== 4-Hydroxybenzyl alcohol ==

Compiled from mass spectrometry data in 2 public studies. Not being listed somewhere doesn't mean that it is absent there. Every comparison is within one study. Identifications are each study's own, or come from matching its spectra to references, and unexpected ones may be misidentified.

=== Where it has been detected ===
• feces (Homo sapiens) | 1 study
• liver (Macaca fascicularis) | 1 study
• blood serum (Macaca fascicularis) | 1 study
• hepatic portal vein serum (Macaca fascicularis) | 1 study